Heat shock protein family B (small) member 6 (HSPB6), Sus scrofa

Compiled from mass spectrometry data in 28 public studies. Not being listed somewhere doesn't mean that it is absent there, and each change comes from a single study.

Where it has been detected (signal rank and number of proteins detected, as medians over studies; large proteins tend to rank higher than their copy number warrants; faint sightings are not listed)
longissimus dorsi muscle — rank 86 of 5100 (1 study)
left ventricle — rank 87 of 5000 (1 study)
heart left ventricle — rank 70 of 2400 (2 studies, 67 to 73)
right ventricle — rank 120 of 5000 (1 study)
skeletal muscle — rank 86 of 1900 (2 studies, 73 to 100)
artery — rank 230 of 2100 (1 study)
skeletal muscle — rank 190 of 780 (1 study)
articular cartilage — rank 160 of 520 (1 study)
vocal fold — rank 330 of 1600 (1 study)
right atrium — rank 610 of 5200 (1 study)
left atrium — rank 670 of 5200 (1 study)
small intestine submucosa — rank 340 of 1300 (1 study)
jejunum (Sus scrofa domesticus with Porcine epidemic diarrhea virus) — rank 340 of 1300 (1 study)
lung lower lobe — rank 590 of 3200 (1 study)
airway leukocytes — rank 550 of 2400 (1 study)
heart — rank 430 of 1400 (1 study)
lung upper lobe — rank 660 of 2900 (1 study)
lung — rank 670 of 2800 (2 studies, 460 to 880)
jejunum — rank 470 of 1300 (1 study)
fermented sausage (Sus scrofa with Lactococcus lactis) — rank 630 of 1900 (1 study)
cerebral cortex — rank 1100 of 4600 (1 study)
distal colon — rank 1000 of 3200 (1 study)
caudate nucleus — rank 1400 of 5100 (1 study)
endometrium — rank 1500 of 5100 (1 study)
lung — rank 1500 of 4200 (2 studies, 680 to 2300)
liver — rank 1700 of 5600 (1 study)
proximal colon — rank 1300 of 3500 (1 study)
pancreas — rank 1800 of 6500 (2 studies, 1300 to 2400)
breast — rank 1100 of 2200 (1 study)
cecum — rank 1400 of 3500 (1 study)
pancreatic ductal organoids — rank 5400 of 8300 (1 study)

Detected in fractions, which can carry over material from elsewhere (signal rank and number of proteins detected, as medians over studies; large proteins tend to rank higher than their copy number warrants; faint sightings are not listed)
heart, extracellular matrix — rank 28 of 530 (1 study)
stomach, extracellular matrix — rank 29 of 560 (1 study)
stomach, decellularized extracellular matrix — rank 26 of 310 (1 study)
small intestine, decellularized extracellular matrix — rank 61 of 320 (1 study)
artery, decellularized extracellular matrix — rank 270 of 2400 (1 study)
small intestine, extracellular matrix — rank 200 of 700 (1 study)

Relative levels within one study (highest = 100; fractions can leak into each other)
left ventricle 100, right ventricle 74, right atrium 11, left atrium 10

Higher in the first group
360 days vs 60 days of age, in backfat of Ningxiang barrow pigs: 1.4-fold (n=3)
6 months vs 0 months old, large-body Lijiang pigs, in longissimus dorsi muscle of large-body Lijiang pigs: 2.2-fold (n=3)

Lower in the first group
storage at -2 C for 25 days vs fresh, in exudate from pork longissimus lumborum muscle, peptides below 10 kDa: quantified only in fresh (n=3)
storage at 4 C for 15 days vs fresh, in exudate from pork longissimus lumborum muscle, peptides below 10 kDa: quantified only in fresh (n=3)

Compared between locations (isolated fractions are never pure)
left atrium vs left ventricle, in heart tissue biopsies of pigs: 9.8-fold lower (n=3)
right atrium vs right ventricle, in heart tissue biopsies of pigs: 6.6-fold lower (n=3)